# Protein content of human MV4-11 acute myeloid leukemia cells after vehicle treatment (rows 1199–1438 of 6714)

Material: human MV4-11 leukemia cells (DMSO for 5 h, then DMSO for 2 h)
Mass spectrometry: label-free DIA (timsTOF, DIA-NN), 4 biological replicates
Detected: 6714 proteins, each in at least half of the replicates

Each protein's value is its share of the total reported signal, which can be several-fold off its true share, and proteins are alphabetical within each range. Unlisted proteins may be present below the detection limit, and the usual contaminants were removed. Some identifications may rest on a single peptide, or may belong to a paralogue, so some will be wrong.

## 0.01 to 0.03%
ABCB6
ACAD9
ACSL4
ADAR
AGK
AGPAT2
AIMP1
ALDH4A1
ALOX5AP
ANXA1
ANXA7
AP1S2
AP3M1
ARHGEF2
ARHGEF6
ARL3
ARRB1
ARSB
ASMTL
ATOX1
BAZ1B
BDH1
BLM
BOP1
BRI3BP
CACHD1
CBX5
CD47
CDC73
CDIPT
CHRAC1
CLUH
CNP
CNPY3
COMMD3
COPE
COPS8
CORO1C
CORO7
CPSF7
CSDE1
CSNK1A1
CTNNBL1
CTPS1
DARS2
DCTN1
DCTN2
DDX53
DNAJA1
DNAJA2
DNAJB1
DNAJC7
DNM1
DNM1L
DPP9
EDC4
EDF1
EFR3A
EIF1B/EIF1
EIF3H
EIF4B
ELMO2
ELP3
ENSA
ERLIN1
ESYT2
FAM162A
FDXR
FKBP5
FKBP8
FLII
FLNB
FRG1
GAPVD1
GATD3
GCA
GLO1
GLOD4
GLRX3
GNPDA1
GNS
GPS1
GSS
GTF2I
GYG1
HAT1
HCFC1
HK1
HM13
HNRNPA3
HNRNPH2
HSPA14
IARS2
IDE
IDH3A
IFITM3
IK
IKBKB
IL1RAP
IPO7
IPO9
IREB2
IRGQ
ITGB1
LAIR1
LARP1
LCP2
LETM1
LIG1
LMAN1
M6PR
MAD2L1
MAN2B1
MAP1LC3B2/MAP1LC3B
MAP3K20
MARS1
MBNL1
MFSD10
MGAT2
MOGS
MRE11
MRPL15
MRPL17
MRPL19
MRPL58
MRPL9
MRPS7
MSH6
NCAPG
NCLN
NDUFA10
NDUFA8
NDUFB11
NIPSNAP1
NIPSNAP3A
NOP56
NRAS
NT5C2
NUDCD1
NUP205
NUP50
OGDH
OPA1
OSBP
OSGEP
OSTF1
OTULINL
P4HA1
PBDC1
PCYOX1
PCYOX1L
PDLIM7
PDS5A
PDXK
PFDN1
PGM2
PGRMC1
PIN1
PITPNB
PLAA
PMPCA
PNPT1
PPIP5K1
PPME1
PPP6C
PPT1
PREB
PREP
PRMT1
PROSER2
PRPS2
PRRC1
PTBP3
PTCD3
PUS1
RAD50
RBM17
RCOR1
RHOT2
RMDN1
RNMT
RO60
RPEL1/RPE
RPS27
RPS6KA1
RRBP1
SCCPDH
SCO1
SELENOH
SLC25A13
SLC36A2
SLC43A3
SMAD2
SMC4
SMN1
SNRPB2
SNX3
SON
SRP68
SRPRA
SRRM2
SRRT
STK10
STK4
STUB1
STX7
SUGT1
SUN2
SYNGR1
TBCB
TCERG1
THOC3
TIMM23
TKFC
TM9SF2
TMED5
TMEM167A
TMEM205
TMSB10
TMX1
TNFAIP8L2
TRAPPC1
TRAPPC5
TSN
TST
TTN
TUT4
UBAP2L
UBLCP1
UCHL5
UFL1
UMPS
USP10
USP24
VPS25
WDR43
WDR91
XPNPEP1
YBX1
ZPR1